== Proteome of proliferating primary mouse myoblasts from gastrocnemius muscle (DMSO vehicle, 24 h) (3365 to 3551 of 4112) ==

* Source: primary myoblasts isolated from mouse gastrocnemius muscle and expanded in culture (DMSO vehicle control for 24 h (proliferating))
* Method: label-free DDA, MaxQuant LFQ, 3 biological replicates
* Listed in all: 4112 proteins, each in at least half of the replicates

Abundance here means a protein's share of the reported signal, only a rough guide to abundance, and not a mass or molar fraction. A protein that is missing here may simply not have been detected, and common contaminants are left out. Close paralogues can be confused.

Arpc1a (Actin-related protein 2/3 complex subunit 1A) [Q9R0Q6]: 7.2 ppm; Abhd16a (Phosphatidylserine lipase ABHD16A) [Q9Z1Q2]: 7.2 ppm; Hpdl (4-hydroxyphenylpyruvate dioxygenase-like protein) [Q8K248]: 7.2 ppm; Sdhaf2 (Succinate dehydrogenase assembly factor 2, mitochondrial) [Q8C6I2]: 7.2 ppm; Ubl7 (Ubiquitin-like protein 7) [Q91W67]: 7.2 ppm; Anapc7 (Anaphase-promoting complex subunit 7) [Q9WVM3]: 7.2 ppm; Gcat (2-amino-3-ketobutyrate coenzyme A ligase, mitochondrial) [O88986]: 7.2 ppm; Slc39a6 (Zinc transporter ZIP6) [Q8C145]: 7.2 ppm; Erap1 (Endoplasmic reticulum aminopeptidase 1) [Q9EQH2]: 7.2 ppm; Dnph1 (5-hydroxymethyl-dUMP N-hydrolase) [Q80VJ3]: 7.1 ppm; Mapre3 (Microtubule-associated protein RP/EB family member 3) [Q6PER3]: 7.1 ppm; Paip1 (Polyadenylate-binding protein-interacting protein 1) [Q8VE62]: 7.1 ppm; Parl (Presenilin-associated rhomboid-like protein, mitochondrial) [Q5XJY4]: 7.1 ppm; Pex3 (Peroxisomal biogenesis factor 3) [Q9QXY9]: 7.1 ppm; Agfg1 (Arf-GAP domain and FG repeat-containing protein 1) [Q8K2K6]: 7.1 ppm; Spats2l (SPATS2-like protein) [Q91WJ7]: 7.1 ppm; Snx27 (Sorting nexin-27) [Q3UHD6]: 7 ppm; Ints12 (Integrator complex subunit 12) [Q9D168]: 7 ppm; Il6st (Interleukin-6 receptor subunit beta) [Q00560]: 7 ppm; Slc38a1 (Sodium-coupled neutral amino acid symporter 1) [Q8K2P7]: 7 ppm; Tubgcp2 (Gamma-tubulin complex component 2) [Q921G8]: 7 ppm; Eif4a2 (Eukaryotic initiation factor 4A-II) [P10630]: 7 ppm; Ap3m1 (AP-3 complex subunit mu-1) [Q9JKC8]: 7 ppm; Chmp6 (Charged multivesicular body protein 6) [P0C0A3]: 7 ppm.
Maged1 (Melanoma-associated antigen D1) [Q9QYH6]: 7 ppm; Med10 (Mediator of RNA polymerase II transcription subunit 10) [Q9CXU0]: 7 ppm; Coasy (Bifunctional coenzyme A synthase) [Q9DBL7]: 7 ppm; Rif1 (Telomere-associated protein RIF1) [Q6PR54]: 7 ppm; Ggh (Gamma-glutamyl hydrolase) [Q9Z0L8]: 7 ppm; Tmem263 (Transmembrane protein 263) [Q9DAM7]: 6.9 ppm; Ppp1r9b (Neurabin-2) [Q6R891]: 6.9 ppm; Aamdc (Mth938 domain-containing protein) [Q8R0P4]: 6.9 ppm; Med14 (Mediator of RNA polymerase II transcription subunit 14) [A2ABV5]: 6.9 ppm; Eps15l1 (Epidermal growth factor receptor substrate 15-like 1) [Q60902]: 6.9 ppm; Maip1 (m-AAA protease-interacting protein 1, mitochondrial) [Q8BHE8]: 6.9 ppm; Slc39a14 (Metal cation symporter ZIP14) [Q75N73]: 6.9 ppm; Specc1 (Cytospin-B) [Q5SXY1]: 6.9 ppm; Prune1 (Exopolyphosphatase PRUNE1) [Q8BIW1]: 6.9 ppm; Znf622 (Cytoplasmic 60S subunit biogenesis factor ZNF622) [Q91VY9]: 6.9 ppm; Adss1 (Adenylosuccinate synthetase isozyme 1) [P28650]: 6.9 ppm; Clip1 (CAP-Gly domain-containing linker protein 1) [Q922J3]: 6.8 ppm; Gde1 (Glycerophosphodiester phosphodiesterase 1) [Q9JL56]: 6.8 ppm; Reep4 (Receptor expression-enhancing protein 4) [Q8K072]: 6.8 ppm; Fam20b (Glycosaminoglycan xylosylkinase) [Q8VCS3]: 6.8 ppm; Alg9 (Alpha-1,2-mannosyltransferase ALG9) [Q8VDI9]: 6.8 ppm; Vps16 (Vacuolar protein sorting-associated protein 16 homolog) [Q920Q4]: 6.8 ppm; Camlg (Guided entry of tail-anchored proteins factor CAMLG) [P49070]: 6.8 ppm; Hdac3 (Histone deacetylase 3) [O88895]: 6.8 ppm.
Vps26b (Vacuolar protein sorting-associated protein 26B) [Q8C0E2]: 6.8 ppm; Akt1s1 (Proline-rich AKT1 substrate 1) [Q9D1F4]: 6.8 ppm; Pnpla6 (Patatin-like phospholipase domain-containing protein 6) [Q3TRM4]: 6.8 ppm; Timm22 (Mitochondrial import inner membrane translocase subunit Tim22) [Q9CQ85]: 6.8 ppm; Erbin (Erbin) [Q80TH2]: 6.8 ppm; Efnb1 (Ephrin-B1) [P52795]: 6.7 ppm; Uba5 (Ubiquitin-like modifier-activating enzyme 5) [Q8VE47]: 6.7 ppm; Gapvd1 (GTPase-activating protein and VPS9 domain-containing protein 1) [Q6PAR5]: 6.7 ppm; Sntb2 (Beta-2-syntrophin) [Q61235]: 6.7 ppm; Trim55 (Tripartite motif-containing 55) [G3X8Y1]: 6.7 ppm, detected in 2 of 3; Ndufaf3 (NADH dehydrogenase [ubiquinone] 1 alpha subcomplex assembly factor 3) [Q9JKL4]: 6.7 ppm; Tom1l2 (TOM1-like protein 2) [Q5SRX1]: 6.6 ppm, detected in 2 of 3; Agl (Glycogen debranching enzyme) [F8VPN4]: 6.6 ppm; Abt1 (Activator of basal transcription 1) [Q9QYL7]: 6.6 ppm; Strip1 (Striatin-interacting protein 1) [Q8C079]: 6.6 ppm; Pi4k2a (Phosphatidylinositol 4-kinase type 2-alpha) [Q2TBE6]: 6.6 ppm; Tgfb1i1 (Transforming growth factor beta-1-induced transcript 1 protein) [Q62219]: 6.6 ppm; Ccdc6 (Coiled-coil domain-containing protein 6) [D3YZP9]: 6.6 ppm; Znf148 (Zinc finger protein 148) [Q61624]: 6.6 ppm; Racgap1 (Rac GTPase-activating protein 1) [Q9WVM1]: 6.6 ppm; Utp25 (U3 small nucleolar RNA-associated protein 25 homolog) [Q8BTT6]: 6.6 ppm; Cd47 (Leukocyte surface antigen CD47) [Q61735]: 6.6 ppm; Adissp (Adipose-secreted signaling protein) [Q9D1K7]: 6.6 ppm; Syap1 (Synapse-associated protein 1) [Q9D5V6]: 6.6 ppm.
Erg28 (Ergosterol biosynthetic protein 28 homolog) [Q9ERY9]: 6.6 ppm; Fahd1 (Oxaloacetate tautomerase FAHD1, mitochondrial) [Q8R0F8]: 6.6 ppm; Sdc4 (Syndecan-4) [O35988]: 6.5 ppm; Sqle (Squalene monooxygenase) [P52019]: 6.5 ppm; B4gat1 (Beta-1,4-glucuronyltransferase 1) [Q8BWP8]: 6.5 ppm; Osbp (Oxysterol-binding protein 1) [Q3B7Z2]: 6.5 ppm; Kif23 (Kinesin-like protein KIF23) [E9Q5G3]: 6.5 ppm; Surf1 (Surfeit locus protein 1) [P09925]: 6.5 ppm; Ntmt1 (N-terminal Xaa-Pro-Lys N-methyltransferase 1) [Q8R2U4]: 6.5 ppm; Rell1 (RELT-like protein 1) [Q8K2J7]: 6.5 ppm; Pcolce (Procollagen C-endopeptidase enhancer 1) [Q61398]: 6.5 ppm; Atp6v0c (V-type proton ATPase 16 kDa proteolipid subunit c) [P63082]: 6.5 ppm; Fdx2 (Ferredoxin-2, mitochondrial) [Q9CPW2]: 6.5 ppm; Kdsr (3-ketodihydrosphingosine reductase) [Q6GV12]: 6.5 ppm; Faf1 (FAS-associated factor 1) [P54731]: 6.5 ppm; Phf2 (Lysine-specific demethylase PHF2) [Q9WTU0]: 6.5 ppm; Tbl1xr1 (F-box-like/WD repeat-containing protein TBL1XR1) [Q8BHJ5]: 6.5 ppm; Serf2/Serf1 (Small EDRK-rich factor 2) [P84102]: 6.5 ppm; Dgcr8 (Microprocessor complex subunit DGCR8) [Q9EQM6]: 6.4 ppm; Uba6 (Ubiquitin-like modifier-activating enzyme 6) [Q8C7R4]: 6.4 ppm; Fam210a (Protein FAM210A) [Q8BGY7]: 6.4 ppm; Yif1a (Protein YIF1A) [Q91XB7]: 6.4 ppm; Mtor (Serine/threonine-protein kinase mTOR) [Q9JLN9]: 6.4 ppm, detected in 2 of 3; Dus3l (tRNA-dihydrouridine(47) synthase [NAD(P)(+)]-like) [Q91XI1]: 6.4 ppm.
Lamtor4 (Ragulator complex protein LAMTOR4) [Q8CF66]: 6.4 ppm; Cdc27 (Cell division cycle protein 27 homolog) [A2A6Q5]: 6.4 ppm; Slc12a9 (Solute carrier family 12 member 9) [Q99MR3]: 6.4 ppm; Fam114a1 (Protein Noxp20) [Q9D281]: 6.4 ppm; Coa5 (Cytochrome c oxidase assembly factor 5) [Q99M07]: 6.4 ppm; Tapt1 (Transmembrane anterior posterior transformation protein 1) [Q4VBD2]: 6.4 ppm; Capn6 (Calpain-6) [O35646]: 6.4 ppm; Oga (Protein O-GlcNAcase) [Q9EQQ9]: 6.3 ppm, detected in 2 of 3; St8sia2 (Alpha-2,8-sialyltransferase 8B) [O35696]: 6.3 ppm; Gnpda1 (Glucosamine-6-phosphate deaminase 1) [O88958]: 6.3 ppm, detected in 2 of 3; Bckdhb (2-oxoisovalerate dehydrogenase subunit beta, mitochondrial) [Q6P3A8]: 6.3 ppm; Irgm1 (Immunity-related GTPase family M protein 1) [Q60766]: 6.3 ppm; Syf2 (Pre-mRNA-splicing factor SYF2) [Q9D198]: 6.3 ppm, detected in 2 of 3; Frg1 (Protein FRG1) [P97376]: 6.3 ppm; Ngrn (Neugrin) [Q99KS2]: 6.3 ppm; Alad (Delta-aminolevulinic acid dehydratase) [P10518]: 6.3 ppm; Twsg1 (Twisted gastrulation protein homolog 1) [Q9EP52]: 6.3 ppm; Chaf1b (Chromatin assembly factor 1 subunit B) [Q9D0N7]: 6.3 ppm; Slmap (Sarcolemmal membrane-associated protein) [Q3URD3]: 6.3 ppm; Actr10 (Actin-related protein 10) [Q9QZB7]: 6.3 ppm, detected in 2 of 3; Chd8 (Chromodomain-helicase-DNA-binding protein 8) [Q09XV5]: 6.2 ppm; Atad2 (ATPase family AAA domain-containing protein 2) [Q8CDM1]: 6.2 ppm; Rab3gap1 (Rab3 GTPase-activating protein catalytic subunit) [Q80UJ7]: 6.2 ppm, detected in 2 of 3; Phf14 (PHD finger protein 14) [Q9D4H9]: 6.2 ppm.
Pdp1 ([Pyruvate dehydrogenase [acetyl-transferring]]-phosphatase 1, mitochondrial) [Q3UV70]: 6.2 ppm; Acot8 (Acyl-coenzyme A thioesterase 8) [P58137]: 6.2 ppm; Golph3 (Golgi phosphoprotein 3) [Q9CRA5]: 6.2 ppm; Dnajc15 (DnaJ homolog subfamily C member 15) [Q78YY6]: 6.2 ppm; Cdca8 (Borealin) [Q8BHX3]: 6.2 ppm; Snx7 (Sorting nexin-7) [Q9CY18]: 6.2 ppm; Atp11c (Phospholipid-transporting ATPase 11C) [Q9QZW0]: 6.2 ppm; Ryr1 (Ryanodine receptor 1) [E9PZQ0]: 6.2 ppm; Ccdc22 (Coiled-coil domain-containing protein 22) [Q9JIG7]: 6.1 ppm; Atpaf1 (ATP synthase mitochondrial F1 complex assembly factor 1) [Q811I0]: 6.1 ppm; Rap2b (Ras-related protein Rap-2b) [P61226]: 6.1 ppm; Kif4 (Chromosome-associated kinesin KIF4) [P33174]: 6.1 ppm; Med8 (Mediator of RNA polymerase II transcription subunit 8) [Q9D7W5]: 6.1 ppm; Six1 (Homeobox protein SIX1) [Q62231]: 6.1 ppm; Itm2a (Integral membrane protein 2A) [Q61500]: 6.1 ppm; B4galt7 (Beta-1,4-galactosyltransferase 7) [Q8R087]: 6.1 ppm; Fars2 (Phenylalanine--tRNA ligase, mitochondrial) [Q99M01]: 6.1 ppm; Timmdc1 (Complex I assembly factor TIMMDC1, mitochondrial) [Q8BUY5]: 6.1 ppm; Aurkb (Aurora kinase B) [O70126]: 6.1 ppm, detected in 2 of 3; Slc35f6 (Solute carrier family 35 member F6) [Q8VE96]: 6 ppm; Glce (D-glucuronyl C5-epimerase) [Q9EPS3]: 6 ppm; Myog (Myogenin) [P12979]: 6 ppm, detected in 2 of 3; Coq4 (Ubiquinone biosynthesis protein COQ4 homolog, mitochondrial) [Q8BGB8]: 6 ppm; Gpatch4 (G patch domain-containing protein 4) [Q3TFK5]: 6 ppm, detected in 2 of 3.
Nudcd1 (NudC domain-containing protein 1) [Q6PIP5]: 6 ppm; Mvd (Diphosphomevalonate decarboxylase) [Q99JF5]: 6 ppm; Mta3 (Metastasis-associated protein MTA3) [Q924K8]: 6 ppm; Cobll1 (Cordon-bleu protein-like 1) [Q3UMF0]: 6 ppm; Panx1 (Pannexin-1) [Q9JIP4]: 6 ppm; Nfkb1 (Nuclear factor NF-kappa-B p105 subunit) [P25799]: 6 ppm; Coq3 (Ubiquinone biosynthesis O-methyltransferase, mitochondrial) [Q8BMS4]: 6 ppm; Dnajb1 (DnaJ homolog subfamily B member 1) [Q9QYJ3]: 6 ppm; Stxbp1 (Syntaxin-binding protein 1) [O08599]: 5.9 ppm; Clptm1l (Lipid scramblase CLPTM1L) [Q8BXA5]: 5.9 ppm; Nudt19 (Acyl-coenzyme A diphosphatase NUDT19) [P11930]: 5.9 ppm; Runx2/Runx3 (Runt-related transcription factor 2) [Q08775]: 5.9 ppm; Pex19 (Peroxisomal biogenesis factor 19) [Q8VCI5]: 5.9 ppm; Slc20a2 (Sodium-dependent phosphate transporter 2) [Q80UP8]: 5.9 ppm; Mcl1 (Induced myeloid leukemia cell differentiation protein Mcl-1 homolog) [P97287]: 5.9 ppm; Napg (Gamma-soluble NSF attachment protein) [Q9CWZ7]: 5.9 ppm; Dpep1 (Dipeptidase 1) [P31428]: 5.9 ppm, detected in 2 of 3; Aamp (Angio-associated migratory cell protein) [J3QN89]: 5.9 ppm; H2-Q10 (H-2 class I histocompatibility antigen, Q10 alpha chain) [P01898]: 5.9 ppm; Wdr89 (WD repeat-containing protein 89) [Q9D0R9]: 5.9 ppm; Brcc3 (Lys-63-specific deubiquitinase BRCC36) [P46737]: 5.9 ppm; Tmem259 (Membralin) [Q8CIV2]: 5.9 ppm; Urod (Uroporphyrinogen decarboxylase) [P70697]: 5.9 ppm; Mmaa (Methylmalonic aciduria type A homolog, mitochondrial) [Q8C7H1]: 5.8 ppm.
Sdr39u1 (Epimerase family protein SDR39U1) [Q5M8N4]: 5.8 ppm; Qpctl (Glutaminyl-peptide cyclotransferase-like protein) [Q8BH73]: 5.8 ppm; Ciao1 (Probable cytosolic iron-sulfur protein assembly protein CIAO1) [Q99KN2]: 5.8 ppm; Ormdl3/Ormdl2 (ORM1-like protein 3) [Q9CPZ6]: 5.8 ppm; Gamt (Guanidinoacetate N-methyltransferase) [O35969]: 5.8 ppm, detected in 2 of 3; Cd200 (OX-2 membrane glycoprotein) [O54901]: 5.8 ppm; Dgat1 (Diacylglycerol O-acyltransferase 1) [Q9Z2A7]: 5.8 ppm; Sec61a2 (Protein transport protein Sec61 subunit alpha isoform 2) [Q9JLR1]: 5.8 ppm; Nfxl1 (Nuclear transcription factor, X-box binding-like 1) [E9Q8I7]: 5.8 ppm; Cdc26 (Anaphase-promoting complex subunit CDC26) [Q99JP4]: 5.8 ppm; Homer3 (Homer protein homolog 3) [Q99JP6]: 5.7 ppm; Saraf (Store-operated calcium entry-associated regulatory factor) [Q8R3Q0]: 5.7 ppm; Tbcd (Tubulin-specific chaperone D) [Q8BYA0]: 5.7 ppm, detected in 2 of 3; Isca1 (Iron-sulfur cluster assembly 1 homolog, mitochondrial) [Q9D924]: 5.7 ppm; Dlgap4 (Disks large-associated protein 4) [B1AZP2]: 5.7 ppm; Cav3 (Caveolin-3) [P51637]: 5.7 ppm, detected in 2 of 3; Fyn (Tyrosine-protein kinase Fyn) [P39688]: 5.7 ppm; Sugp1 (SURP and G-patch domain-containing protein 1) [Q8CH02]: 5.7 ppm, detected in 2 of 3; Kdelr1/Kdelr2/Kdelr3 (ER lumen protein-retaining receptor 1) [Q99JH8]: 5.7 ppm, detected in 2 of 3.